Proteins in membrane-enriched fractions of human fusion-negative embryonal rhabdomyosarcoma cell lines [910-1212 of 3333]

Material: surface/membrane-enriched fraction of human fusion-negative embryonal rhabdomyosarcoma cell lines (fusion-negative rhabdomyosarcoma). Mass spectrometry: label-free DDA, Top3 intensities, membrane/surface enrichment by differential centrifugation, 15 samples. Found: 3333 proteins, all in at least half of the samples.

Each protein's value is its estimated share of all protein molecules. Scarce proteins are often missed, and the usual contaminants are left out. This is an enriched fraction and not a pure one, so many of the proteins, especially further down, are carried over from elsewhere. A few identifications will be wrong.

Cleavage and polyadenylation specificity factor subunit 7 (CPSF7): 110 ppm, annotated in: nucleus and cytoplasm; Matrix-remodeling-associated protein 7 (MXRA7): 110 ppm, annotated in: membrane; Transmembrane protein 126A (TMEM126A): 110 ppm, annotated in: mitochondrion; CTP synthase 1 (CTPS1): 110 ppm, annotated in: cytoplasm and cytosol; U2 snRNP-associated SURP motif-containing protein (U2SURP): 110 ppm, annotated in: nucleus; U5 small nuclear ribonucleoprotein 40 kDa protein (SNRNP40): 110 ppm, annotated in: nucleus; Golgi-associated plant pathogenesis-related protein 1 (GLIPR2): 110 ppm, annotated in: Golgi; Basal cell adhesion molecule (BCAM): 110 ppm, annotated in: cell membrane; NADH-cytochrome b5 reductase 1 (CYB5R1): 110 ppm, annotated in: membrane.
Ras-related protein Rap-2b (RAP2B): 110 ppm, annotated in: recycling endosome membrane; DNA-directed RNA polymerase II subunit RPB1 (POLR2A): 110 ppm, annotated in: nucleus and cytoplasm; NADH dehydrogenase [ubiquinone] 1 beta subcomplex subunit 4 (NDUFB4): 110 ppm, annotated in: mitochondrion; AP-3 complex subunit sigma-1 (AP3S1): 110 ppm, annotated in: Golgi and cytoplasmic vesicle membrane; Transmembrane protein 119 (TMEM119): 110 ppm, annotated in: cell membrane and cytoplasm; Fermitin family homolog 2 (FERMT2): 110 ppm, annotated in: cytoplasm and cell cortex; RNA cytidine acetyltransferase (NAT10): 110 ppm, annotated in: nucleus and nucleolus; DAZ-associated protein 1 (DAZAP1): 110 ppm, annotated in: cytoplasm and nucleus; Ras-related protein Rab-6B (RAB6B): 110 ppm, annotated in: Golgi and endoplasmic reticulum.
Transmembrane protein 74B (TMEM74B): 110 ppm, annotated in: membrane; Dolichyl-phosphate beta-glucosyltransferase (ALG5): 110 ppm, annotated in: endoplasmic reticulum; Dynactin subunit 2 (DCTN2): 110 ppm, annotated in: cytoplasm and cytoskeleton; 14-3-3 protein theta (YWHAQ): 110 ppm, annotated in: cytoplasm; ATPase GET3 (GET3): 110 ppm, annotated in: cytoplasm and endoplasmic reticulum; RNA-binding protein 25 (RBM25): 110 ppm, annotated in: nucleus and cytoplasm; Serine incorporator 1 (SERINC1): 110 ppm, annotated in: endoplasmic reticulum; Disintegrin and metalloproteinase domain-containing protein 9 (ADAM9): 110 ppm, annotated in: cell membrane and secreted; Integral membrane protein 2C (ITM2C): 110 ppm, annotated in: lysosome and cell membrane.
A-kinase anchor protein 8 (AKAP8): 110 ppm, annotated in: nucleus and nucleolus; Constitutive coactivator of PPAR-gamma-like protein 1 (FAM120A): 110 ppm, annotated in: cytoplasm and cell membrane; Vacuole membrane protein 1 (VMP1): 110 ppm, annotated in: endoplasmic reticulum and cell membrane; Ras-related protein Rab-39A (RAB39A): 110 ppm, annotated in: cell membrane and cytoplasmic vesicle; H(+)/Cl(-) exchange transporter 6 (CLCN6): 110 ppm, annotated in: late endosome membrane; 14-3-3 protein beta/alpha (YWHAB): 110 ppm, annotated in: cytoplasm and melanosome; U4/U6.U5 tri-snRNP-associated protein 1 (SART1): 110 ppm, annotated in: nucleus; ORM1-like protein 1 (ORMDL1): 110 ppm, annotated in: endoplasmic reticulum; Exostosin-like 3 (EXTL3): 110 ppm, annotated in: endoplasmic reticulum and Golgi.
Mitogen-activated protein kinase kinase kinase kinase 4 (MAP4K4): 110 ppm, annotated in: cytoplasm; CD9 antigen (CD9): 110 ppm, annotated in: cell membrane and membrane; Serine/arginine repetitive matrix protein 2 (SRRM2): 110 ppm, annotated in: nucleus; VIP36-like protein (LMAN2L): 110 ppm, annotated in: endoplasmic reticulum and Golgi; Serine/threonine-protein phosphatase 2A 65 kDa regulatory subunit A alpha isoform (PPP2R1A): 100 ppm, annotated in: cytoplasm and nucleus; COP9 signalosome complex subunit 8 (COPS8): 100 ppm, annotated in: cytoplasm and nucleus; A-kinase anchor protein 8-like (AKAP8L): 100 ppm, annotated in: nucleus and pml body; Etoposide-induced protein 2.4 homolog (EI24): 100 ppm, annotated in: nucleus and cytoplasm; KH domain-containing RNA-binding protein QKI (QKI): 100 ppm, annotated in: nucleus and cytoplasm.
Endothelin-converting enzyme 1 (ECE1): 100 ppm, annotated in: cell membrane; Splicing factor 3B subunit 4 (SF3B4): 100 ppm, annotated in: nucleus; Heat shock 70 kDa protein 1A (HSPA1A/HSPA1B): 100 ppm, annotated in: cytoplasm and nucleus; Melanoma-associated antigen D1 (MAGED1): 100 ppm, annotated in: cytoplasm and cell membrane; Protein spinster homolog 1 (SPNS1): 100 ppm, annotated in: lysosome and mitochondrion; Host cell factor 1 (HCFC1): 100 ppm, annotated in: cytoplasm and nucleus; 1-acyl-sn-glycerol-3-phosphate acyltransferase epsilon (AGPAT5): 100 ppm, annotated in: endoplasmic reticulum and nucleus; AP-2 complex subunit beta (AP2B1): 100 ppm, annotated in: cell membrane and membrane; Ubiquitin-associated domain-containing protein 2 (UBAC2): 100 ppm, annotated in: endoplasmic reticulum.
Tricarboxylate transport protein, mitochondrial (SLC25A1): 100 ppm, annotated in: mitochondrion; Structural maintenance of chromosomes protein 1A (SMC1A): 100 ppm, annotated in: nucleus and chromosome; ATP-binding cassette sub-family F member 2 (ABCF2): 100 ppm; Eukaryotic translation initiation factor 6 (EIF6): 100 ppm, annotated in: cytoplasm and nucleus; Calcyclin-binding protein (CACYBP): 100 ppm, annotated in: nucleus and cytoplasm; Adhesion G protein-coupled receptor L2 (ADGRL2): 100 ppm, annotated in: postsynaptic cell membrane; Rab3 GTPase-activating protein catalytic subunit (RAB3GAP1): 100 ppm, annotated in: cytoplasm and endoplasmic reticulum; PRA1 family protein 3 (ARL6IP5): 100 ppm, annotated in: endoplasmic reticulum and cell membrane; Mitochondrial import receptor subunit TOM5 homolog (TOMM5): 100 ppm, annotated in: mitochondrion.
Transcription elongation factor SPT5 (SUPT5H): 100 ppm, annotated in: nucleus; ATP-dependent RNA helicase DDX19A (DDX19A): 100 ppm, annotated in: cytoplasm and nucleus; Splicing factor 45 (RBM17): 100 ppm, annotated in: nucleus; Bcl-2-associated transcription factor 1 (BCLAF1): 100 ppm, annotated in: cytoplasm and nucleus; V-type proton ATPase 116 kDa subunit a 2 (ATP6V0A2): 100 ppm, annotated in: cell membrane and endosome membrane; (E3-independent) E2 ubiquitin-conjugating enzyme (UBE2O): 100 ppm, annotated in: cytoplasm and nucleus; mRNA turnover protein 4 homolog (MRTO4): 100 ppm, annotated in: nucleus and nucleolus; Signal recognition particle 14 kDa protein (SRP14): 100 ppm, annotated in: cytoplasm; Fatty acyl-CoA reductase 1 (FAR1): 100 ppm, annotated in: peroxisome.
Serine hydroxymethyltransferase, mitochondrial (SHMT2): 100 ppm, annotated in: mitochondrion and cytoplasm; Ras GTPase-activating protein-binding protein 2 (G3BP2): 100 ppm, annotated in: cytoplasm and stress granule; DNA topoisomerase 2-alpha (TOP2A): 99 ppm, annotated in: cytoplasm and nucleus; Caveolae-associated protein 1 (CAVIN1): 99 ppm, annotated in: membrane and caveola; NADH dehydrogenase [ubiquinone] 1 alpha subcomplex subunit 9, mitochondrial (NDUFA9): 98 ppm, annotated in: mitochondrion; Glypican-6 (GPC6): 98 ppm, annotated in: cell membrane and secreted; Ras-related protein Rab-8B (RAB8B): 98 ppm, annotated in: cell membrane and cytoplasmic vesicle; Anoctamin-6 (ANO6): 98 ppm, annotated in: cell membrane; Tyrosine-protein kinase Yes (YES1): 98 ppm, annotated in: cell membrane and cytoplasm.
Probable rRNA-processing protein EBP2 (EBNA1BP2): 98 ppm, annotated in: nucleus and nucleolus; Vacuolar ATPase assembly integral membrane protein VMA21 (VMA21): 98 ppm, annotated in: endoplasmic reticulum and cytoplasmic vesicle; Insulin-like growth factor 2 mRNA-binding protein 2 (IGF2BP2): 98 ppm, annotated in: nucleus and cytoplasm; Protein-tyrosine sulfotransferase 1 (TPST1): 98 ppm, annotated in: Golgi; Amyloid-beta precursor protein (APP): 98 ppm, annotated in: cell membrane and membrane; STARD3 N-terminal-like protein (STARD3NL): 98 ppm, annotated in: late endosome membrane; OCIA domain-containing protein 1 (OCIAD1): 97 ppm, annotated in: endosome; DnaJ homolog subfamily B member 11 (DNAJB11): 97 ppm, annotated in: endoplasmic reticulum; Lysosome-associated membrane glycoprotein 2 (LAMP2): 97 ppm, annotated in: lysosome and endosome membrane.
Catechol O-methyltransferase (COMT): 97 ppm, annotated in: cytoplasm and cell membrane; Myb-binding protein 1A (MYBBP1A): 96 ppm, annotated in: cytoplasm and nucleus; Microtubule-associated protein 9 (MAP9): 96 ppm, annotated in: cytoplasm and cytoskeleton; Cytochrome c oxidase subunit NDUFA4 (NDUFA4): 96 ppm, annotated in: mitochondrion; Lamin-B2 (LMNB2): 96 ppm, annotated in: nucleus; Translation initiation factor eIF2B subunit delta (EIF2B4): 95 ppm, annotated in: cytoplasm and cytosol; Peptidyl-tRNA hydrolase 2, mitochondrial (PTRH2): 95 ppm, annotated in: mitochondrion; Polypeptide N-acetylgalactosaminyltransferase 1 (GALNT1): 95 ppm, annotated in: Golgi and secreted; Lethal(2) giant larvae protein homolog 1 (LLGL1): 95 ppm, annotated in: early endosome membrane and Golgi.
Integrin alpha-7 (ITGA7): 94 ppm, annotated in: membrane; Transformer-2 protein homolog beta (TRA2B): 94 ppm, annotated in: nucleus; Reticulophagy regulator 3 (RETREG3): 94 ppm, annotated in: endoplasmic reticulum; Lysophosphatidylserine lipase ABHD12 (ABHD12): 94 ppm, annotated in: endoplasmic reticulum; Small nuclear ribonucleoprotein Sm D2 (SNRPD2): 94 ppm, annotated in: cytoplasm and cytosol; Low-density lipoprotein receptor (LDLR): 94 ppm, annotated in: cell membrane and membrane; Ras-related protein Rab-22A (RAB22A): 93 ppm, annotated in: endosome membrane and cell membrane; Serine/threonine-protein phosphatase 6 catalytic subunit (PPP6C): 93 ppm, annotated in: mitochondrion and cytoplasm; Spectrin beta chain, non-erythrocytic 1 (SPTBN1): 93 ppm, annotated in: cytoplasm and cytoskeleton.
Heterogeneous nuclear ribonucleoprotein L-like (HNRNPLL): 93 ppm; Transport and Golgi organization protein 1 homolog (MIA3): 93 ppm, annotated in: endoplasmic reticulum; Apolipoprotein E (APOE): 93 ppm, annotated in: secreted and extracellular space; Plexin-A1 (PLXNA1): 93 ppm, annotated in: cell membrane; Protein transport protein Sec24B (SEC24B): 92 ppm, annotated in: cytoplasmic vesicle and copii-coated vesicle membrane; Starch-binding domain-containing protein 1 (STBD1): 92 ppm, annotated in: preautophagosomal structure membrane and endoplasmic reticulum; COP9 signalosome complex subunit 5 (COPS5): 92 ppm, annotated in: cytoplasm and cytosol; CD82 antigen (CD82): 92 ppm, annotated in: cell membrane and cytoplasmic vesicle; Zinc transporter 7 (SLC30A7): 92 ppm, annotated in: Golgi and cytoplasmic vesicle.
Endoplasmic reticulum membrane protein complex subunit 7 (EMC7): 92 ppm, annotated in: endoplasmic reticulum; Actin-like protein 6A (ACTL6A): 91 ppm, annotated in: nucleus; V-type proton ATPase subunit E 1 (ATP6V1E1): 91 ppm, annotated in: apical cell membrane and cytoplasmic vesicle; Caprin-1 (CAPRIN1): 91 ppm, annotated in: cytoplasm and cytoplasmic ribonucleoprotein granule; Dynamin-2 (DNM2): 91 ppm, annotated in: cytoplasm and cytoskeleton; DNA mismatch repair protein Msh2 (MSH2): 91 ppm, annotated in: nucleus and chromosome; Wolframin (WFS1): 91 ppm, annotated in: endoplasmic reticulum and cytoplasmic vesicle; Pyrroline-5-carboxylate reductase 1, mitochondrial (PYCR1): 90 ppm, annotated in: mitochondrion; Mannose-P-dolichol utilization defect 1 protein (MPDU1): 90 ppm, annotated in: membrane.
Scaffold protein ILK (ILK): 90 ppm, annotated in: cell junction and focal adhesion; Ezrin (EZR): 90 ppm, annotated in: apical cell membrane and cell projection; Cleavage and polyadenylation specificity factor subunit 2 (CPSF2): 89 ppm, annotated in: nucleus; E3 SUMO-protein ligase RanBP2 (RANBP2): 89 ppm, annotated in: nucleus and nuclear pore complex; Calpain-1 catalytic subunit (CAPN1): 89 ppm, annotated in: cytoplasm and cell membrane; Glycogen debranching enzyme (AGL): 89 ppm, annotated in: cytoplasm; Stimulator of interferon genes protein (STING1): 89 ppm, annotated in: endoplasmic reticulum and cytoplasm; Elongation factor Tu, mitochondrial (TUFM): 89 ppm, annotated in: mitochondrion; Ganglioside-induced differentiation-associated protein 1 (GDAP1): 88 ppm, annotated in: mitochondrion and cytoplasm.
H(+)/Cl(-) exchange transporter 7 (CLCN7): 88 ppm, annotated in: lysosome; Ras-related protein Rab-11A (RAB11A): 88 ppm, annotated in: cell membrane and endosome membrane; UDP-glucose:glycoprotein glucosyltransferase 1 (UGGT1): 88 ppm, annotated in: endoplasmic reticulum; Signal peptidase complex subunit 3 (SPCS3): 87 ppm, annotated in: endoplasmic reticulum; Polypyrimidine tract-binding protein 3 (PTBP3): 87 ppm; Electrogenic aspartate/glutamate antiporter SLC25A12, mitochondrial (SLC25A12): 87 ppm, annotated in: mitochondrion; Ribosomal biogenesis protein LAS1L (LAS1L): 87 ppm, annotated in: nucleus and nucleolus; CCAAT/enhancer-binding protein zeta (CEBPZ): 87 ppm, annotated in: nucleus; Exostosin-like 2 (EXTL2): 87 ppm, annotated in: endoplasmic reticulum and secreted.
Eukaryotic translation initiation factor 5 (EIF5): 87 ppm, annotated in: cytoplasm; Coronin-1C (CORO1C): 86 ppm, annotated in: cell membrane and cell projection; SWI/SNF-related matrix-associated actin-dependent regulator of chromatin subfamily A member 4 (SMARCA4): 86 ppm, annotated in: nucleus; Charged multivesicular body protein 1a (CHMP1A): 86 ppm, annotated in: cytoplasm and endosome membrane; 26S proteasome regulatory subunit 7 (PSMC2): 85 ppm, annotated in: cytoplasm; Ataxin-2-like protein (ATXN2L): 85 ppm, annotated in: membrane and cytoplasm; CKLF-like MARVEL transmembrane domain-containing protein 6 (CMTM6): 85 ppm, annotated in: cell membrane and early endosome membrane; Dyslexia-associated protein KIAA0319-like protein (KIAA0319L): 85 ppm, annotated in: cytoplasmic granule membrane and Golgi; Leukocyte surface antigen CD47 (CD47): 85 ppm, annotated in: cell membrane.
Pre-mRNA-processing factor 40 homolog A (PRPF40A): 84 ppm, annotated in: nucleus; Y+L amino acid transporter 2 (SLC7A6): 84 ppm, annotated in: cell membrane; Histone H2A type 1-J (H2AC14/H2AC12/H2AC11/…): 84 ppm, annotated in: nucleus and chromosome; Endoplasmic reticulum mannosyl-oligosaccharide 1,2-alpha-mannosidase (MAN1B1): 84 ppm, annotated in: endoplasmic reticulum; Phosphatidylserine synthase 1 (PTDSS1): 84 ppm, annotated in: endoplasmic reticulum; Myosin light polypeptide 6 (MYL6): 84 ppm; Protein SON (SON): 83 ppm, annotated in: nucleus; Importin-4 (IPO4): 83 ppm, annotated in: cytoplasm and nucleus; Signal peptide peptidase-like 2A (SPPL2A): 83 ppm, annotated in: late endosome membrane and lysosome.
Phospholipid-transporting ATPase IG (ATP11C): 83 ppm, annotated in: cell membrane and endoplasmic reticulum; Far upstream element-binding protein 1 (FUBP1): 83 ppm, annotated in: nucleus; WW domain-binding protein 11 (WBP11): 82 ppm, annotated in: nucleus and cytoplasm; Multidrug resistance-associated protein 1 (ABCC1): 82 ppm, annotated in: cell membrane and basolateral cell membrane; Dynein light chain 1, cytoplasmic (DYNLL1): 82 ppm, annotated in: cytoplasm and cytoskeleton; Insulin-like growth factor 2 (IGF2): 82 ppm, annotated in: secreted; Patatin-like phospholipase domain-containing protein 6 (PNPLA6): 82 ppm, annotated in: endoplasmic reticulum; Cadherin-15 (CDH15): 82 ppm, annotated in: cell membrane; Sequestosome-1 (SQSTM1): 81 ppm, annotated in: cytoplasmic vesicle and autophagosome.
U4/U6 small nuclear ribonucleoprotein Prp3 (PRPF3): 81 ppm, annotated in: nucleus; Receptor expression-enhancing protein 5 (REEP5): 81 ppm, annotated in: endoplasmic reticulum and sarcoplasmic reticulum membrane; DnaJ homolog subfamily C member 11 (DNAJC11): 81 ppm, annotated in: mitochondrion; Dysferlin (DYSF): 81 ppm, annotated in: cell membrane and sarcolemma; Golgi pH regulator A (GPR89A/GPR89B): 81 ppm, annotated in: Golgi; Vitamin K epoxide reductase complex subunit 1-like protein 1 (VKORC1L1): 81 ppm, annotated in: endoplasmic reticulum; Aldehyde dehydrogenase family 3 member A2 (ALDH3A2): 80 ppm, annotated in: microsome membrane and endoplasmic reticulum; Voltage-dependent calcium channel subunit alpha-2/delta-1 (CACNA2D1): 80 ppm, annotated in: membrane and cell membrane; Protein RRP5 homolog (PDCD11): 80 ppm, annotated in: nucleus and nucleolus.
GPI-anchor transamidase component GPAA1 (GPAA1): 80 ppm, annotated in: endoplasmic reticulum; Mitochondrial glutamate carrier 1 (SLC25A22): 80 ppm, annotated in: mitochondrion; Mitochondrial import inner membrane translocase subunit TIM44 (TIMM44): 79 ppm, annotated in: mitochondrion; Protein transport protein Sec24D (SEC24D): 79 ppm, annotated in: cytoplasmic vesicle and copii-coated vesicle membrane; Coatomer subunit gamma-2 (COPG2): 79 ppm, annotated in: cytoplasm and cytosol; Vacuolar protein sorting-associated protein 45 (VPS45): 79 ppm, annotated in: Golgi and endosome membrane; Crooked neck-like protein 1 (CRNKL1): 79 ppm, annotated in: nucleus; Tubulin gamma-1 chain (TUBG1/TUBG2): 79 ppm, annotated in: cytoplasm and cytoskeleton; Trimeric intracellular cation channel type B (TMEM38B): 79 ppm, annotated in: endoplasmic reticulum.
26S proteasome non-ATPase regulatory subunit 1 (PSMD1): 78 ppm; Probable ATP-dependent RNA helicase DDX20 (DDX20): 78 ppm, annotated in: cytoplasm and nucleus; Protein O-mannosyl-transferase TMTC3 (TMTC3): 78 ppm, annotated in: membrane and endoplasmic reticulum; Membrane protein BRI3 (BRI3): 78 ppm, annotated in: lysosome and cytoplasm; RNA-binding protein 10 (RBM10): 77 ppm, annotated in: nucleus; Sister chromatid cohesion protein PDS5 homolog B (PDS5B): 77 ppm, annotated in: nucleus; Mitotic checkpoint protein BUB3 (BUB3): 77 ppm, annotated in: nucleus and chromosome; Phosphatidylinositol 3,4,5-trisphosphate 5-phosphatase 2 (INPPL1): 77 ppm, annotated in: cytoplasm and cytosol; Golgi-specific brefeldin A-resistance guanine nucleotide exchange factor 1 (GBF1): 77 ppm, annotated in: Golgi and endoplasmic reticulum.
Mitochondrial Rho GTPase 2 (RHOT2): 77 ppm, annotated in: mitochondrion; Eukaryotic translation initiation factor 2 subunit 1 (EIF2S1): 76 ppm, annotated in: cytoplasm and stress granule; Transmembrane emp24 domain-containing protein 2 (TMED2): 76 ppm, annotated in: cytoplasmic vesicle membrane and cytoplasmic vesicle; Calcineurin B homologous protein 1 (CHP1): 76 ppm, annotated in: nucleus and cytoplasm; Dihydrolipoyllysine-residue succinyltransferase component of 2-oxoglutarate dehydrogenase complex, mitochondrial (DLST): 76 ppm, annotated in: mitochondrion and nucleus; Lysosomal acid phosphatase (ACP2): 75 ppm, annotated in: lysosome; Cleavage stimulation factor subunit 3 (CSTF3): 75 ppm, annotated in: nucleus; Diacylglycerol lipase-beta (DAGLB): 75 ppm, annotated in: cell membrane; Elongation factor 1-beta (EEF1B2): 75 ppm.
Splicing factor 3B subunit 6 (SF3B6): 75 ppm, annotated in: nucleus; Prenylcysteine oxidase 1 (PCYOX1): 75 ppm, annotated in: lysosome; 26S proteasome regulatory subunit 10B (PSMC6): 75 ppm, annotated in: cytoplasm and nucleus; SPRY domain-containing protein 7 (SPRYD7): 75 ppm; ADP-ribosylation factor-like protein 1 (ARL1): 74 ppm, annotated in: Golgi and membrane; Testis-expressed protein 10 (TEX10): 74 ppm, annotated in: nucleus and nucleoplasm; Translocation protein SEC62 (SEC62): 74 ppm, annotated in: endoplasmic reticulum; Pleiotropic regulator 1 (PLRG1): 74 ppm, annotated in: nucleus; Vitamin K epoxide reductase complex subunit 1 (VKORC1): 74 ppm, annotated in: endoplasmic reticulum.
Endophilin-B1 (SH3GLB1): 74 ppm, annotated in: cytoplasm and Golgi; Polymerase delta-interacting protein 3 (POLDIP3): 74 ppm, annotated in: nucleus and cytoplasm; Protein kish-A (TMEM167A): 74 ppm, annotated in: Golgi; Rho guanine nucleotide exchange factor 7 (ARHGEF7): 74 ppm, annotated in: cell junction and focal adhesion; Histone H1.10 (H1-10): 74 ppm, annotated in: nucleus and chromosome; ATP-dependent RNA helicase DDX39A (DDX39A): 74 ppm, annotated in: nucleus and cytoplasm; Guanine nucleotide-binding protein G(I)/G(S)/G(O) subunit gamma-12 (GNG12): 73 ppm, annotated in: cell membrane; NADH dehydrogenase [ubiquinone] 1 beta subcomplex subunit 9 (NDUFB9): 73 ppm, annotated in: mitochondrion; Collagen alpha-1(XVIII) chain (COL18A1): 73 ppm, annotated in: secreted and extracellular space.
Tyrosine-protein phosphatase non-receptor type 23 (PTPN23): 73 ppm, annotated in: nucleus and cytoplasm; Prostaglandin F2 receptor negative regulator (PTGFRN): 73 ppm, annotated in: endoplasmic reticulum and Golgi; YTH domain-containing family protein 1 (YTHDF1): 73 ppm, annotated in: cytoplasm and p-body; Vacuolar ATPase assembly protein VMA12 (VMA12): 73 ppm, annotated in: cytoplasmic vesicle and copi-coated vesicle membrane; Mitochondrial dicarboxylate carrier (SLC25A10): 72 ppm, annotated in: mitochondrion; Neuroblast differentiation-associated protein AHNAK (AHNAK): 72 ppm, annotated in: nucleus; NADH dehydrogenase [ubiquinone] iron-sulfur protein 2, mitochondrial (NDUFS2): 72 ppm, annotated in: mitochondrion; Pre-mRNA-splicing factor SPF27 (BCAS2): 72 ppm, annotated in: nucleus and nucleolus; COP9 signalosome complex subunit 4 (COPS4): 72 ppm, annotated in: cytoplasm and nucleus.
Ubiquitin carboxyl-terminal hydrolase 39 (USP39): 72 ppm, annotated in: nucleus; Nuclear pore complex protein Nup133 (NUP133): 72 ppm, annotated in: nucleus and nuclear pore complex; Leucine-rich repeat-containing protein 47 (LRRC47): 72 ppm; Lysine-specific histone demethylase 1A (KDM1A): 72 ppm, annotated in: nucleus and chromosome; Eukaryotic translation initiation factor 1A, X-chromosomal (EIF1AX): 71 ppm, annotated in: cytoplasm; Activity-dependent neuroprotector homeobox protein (ADNP): 71 ppm, annotated in: nucleus and chromosome; Flap endonuclease 1 (FEN1): 71 ppm, annotated in: nucleus and nucleolus; Glucosidase 2 subunit beta (PRKCSH): 71 ppm, annotated in: endoplasmic reticulum; eIF5-mimic protein 1 (BZW2): 71 ppm, annotated in: cytoplasm.
Adenosylhomocysteinase (AHCY): 71 ppm, annotated in: cytoplasm and melanosome; Chaperone Ric-8A (RIC8A): 71 ppm, annotated in: cytoplasm and cell cortex; Oxysterol-binding protein-related protein 3 (OSBPL3): 71 ppm, annotated in: endoplasmic reticulum and cytoplasm; Ras-related protein R-Ras (RRAS): 71 ppm, annotated in: cell membrane; General transcription factor IIF subunit 2 (GTF2F2): 70 ppm, annotated in: nucleus; Calcium homeostasis endoplasmic reticulum protein (CHERP): 70 ppm, annotated in: cytoplasm and perinuclear region; Small ribosomal subunit protein mS35 (MRPS35): 70 ppm, annotated in: mitochondrion; Sphingolipid delta(4)-desaturase DES1 (DEGS1): 70 ppm, annotated in: mitochondrion and endoplasmic reticulum; RNA-binding protein FXR2 (FXR2): 70 ppm, annotated in: cytoplasm and cytoplasmic ribonucleoprotein granule.
Cancer-related nucleoside-triphosphatase (NTPCR): 70 ppm; Methylosome subunit pICln (CLNS1A): 69 ppm, annotated in: cytoplasm and cytosol; Serine/arginine-rich splicing factor 10 (SRSF10): 69 ppm, annotated in: nucleus and cytoplasm; BOS complex subunit NOMO2 (NOMO2/NOMO3): 69 ppm, annotated in: endoplasmic reticulum; Glycerol-3-phosphate dehydrogenase, mitochondrial (GPD2): 69 ppm, annotated in: mitochondrion; DNA topoisomerase 1 (TOP1): 69 ppm, annotated in: nucleus and nucleolus; NADH dehydrogenase [ubiquinone] 1 beta subcomplex subunit 1 (NDUFB1): 69 ppm, annotated in: mitochondrion; E3 ubiquitin-protein ligase UBR4 (UBR4): 68 ppm, annotated in: cytoplasm and cytoskeleton; RNA polymerase II-associated protein 3 (RPAP3): 68 ppm.
Ras-related protein Rab-35 (RAB35): 68 ppm, annotated in: cell membrane and membrane; Serine/arginine-rich splicing factor 11 (SRSF11): 68 ppm, annotated in: nucleus; Protein transport protein Sec61 subunit beta (SEC61B): 68 ppm, annotated in: endoplasmic reticulum; Calpain small subunit 1 (CAPNS1): 68 ppm, annotated in: cytoplasm and cell membrane; Vesicle-trafficking protein SEC22a (SEC22A): 68 ppm, annotated in: endoplasmic reticulum; Protein YIF1A (YIF1A): 68 ppm, annotated in: endoplasmic reticulum and Golgi; Ribosomal protein uL30-like (RPL7L1): 68 ppm; NADH dehydrogenase [ubiquinone] iron-sulfur protein 7, mitochondrial (NDUFS7): 67 ppm, annotated in: mitochondrion; Coatomer subunit zeta-1 (COPZ1): 67 ppm, annotated in: cytoplasm and Golgi.
Large neutral amino acids transporter small subunit 1 (SLC7A5): 67 ppm, annotated in: apical cell membrane and cell membrane; cAMP-dependent protein kinase type II-alpha regulatory subunit (PRKAR2A): 67 ppm, annotated in: cytoplasm and cell membrane; Chromobox protein homolog 5 (CBX5): 67 ppm, annotated in: nucleus and chromosome; L-lactate dehydrogenase B chain (LDHB): 67 ppm, annotated in: cytoplasm and mitochondrion; Myosin regulatory light chain 12A (MYL12A/MYL12B): 67 ppm; MKI67 FHA domain-interacting nucleolar phosphoprotein (NIFK): 67 ppm, annotated in: nucleus and nucleolus; Protein VAC14 homolog (VAC14): 67 ppm, annotated in: endosome membrane and microsome membrane; Guanine nucleotide-binding protein G(i) subunit alpha-1 (GNAI1): 67 ppm, annotated in: nucleus and cytoplasm; LEM domain-containing protein 2 (LEMD2): 66 ppm, annotated in: nucleus and cytoplasm.
Ubiquitin-like modifier-activating enzyme 1 (UBA1): 66 ppm, annotated in: cytoplasm and mitochondrion; Calcium/calmodulin-dependent protein kinase type II subunit delta (CAMK2D): 66 ppm, annotated in: cell membrane and sarcolemma; Keratinocyte-associated transmembrane protein 2 (KCT2): 66 ppm, annotated in: membrane; Torsin-1A-interacting protein 2 (TOR1AIP2): 66 ppm, annotated in: endoplasmic reticulum and nucleus; Protocadherin gamma-C3 (PCDHGC3): 66 ppm, annotated in: cell membrane; Zinc finger RNA-binding protein (ZFR): 66 ppm, annotated in: nucleus and cytoplasm; Ragulator complex protein LAMTOR4 (LAMTOR4): 66 ppm, annotated in: lysosome; Calponin-3 (CNN3): 66 ppm; Small acidic protein (SMAP): 65 ppm.
SNW domain-containing protein 1 (SNW1): 65 ppm, annotated in: nucleus; Lysophosphatidylcholine acyltransferase 1 (LPCAT1): 65 ppm, annotated in: endoplasmic reticulum and Golgi; Endoplasmic reticulum resident protein 29 (ERP29): 65 ppm, annotated in: endoplasmic reticulum and melanosome; Cleavage and polyadenylation specificity factor subunit 1 (CPSF1): 65 ppm, annotated in: nucleus and nucleoplasm; Putative ribosomal protein eL39-like 5 (RPL39P5/RPL39): 65 ppm; Histone-binding protein RBBP7 (RBBP7): 64 ppm, annotated in: nucleus; Rho-related GTP-binding protein RhoC (RHOC): 64 ppm, annotated in: cell membrane and cleavage furrow; Ribosomal protein eL42-like (RPL36AL/RPL36A): 64 ppm, annotated in: cytoplasm; 26S proteasome non-ATPase regulatory subunit 11 (PSMD11): 64 ppm, annotated in: nucleus and cytoplasm.
NHP2-like protein 1 (SNU13): 64 ppm, annotated in: nucleus and nucleolus; Ras-related protein Rab-32 (RAB32): 64 ppm, annotated in: mitochondrion and cytoplasmic vesicle; Pre-mRNA 3'-end-processing factor FIP1 (FIP1L1): 64 ppm, annotated in: nucleus; Luc7-like protein 3 (LUC7L3): 63 ppm, annotated in: nucleus; V-type proton ATPase subunit G 1 (ATP6V1G1): 63 ppm, annotated in: apical cell membrane; cAMP-dependent protein kinase type I-alpha regulatory subunit (PRKAR1A): 63 ppm, annotated in: cell membrane.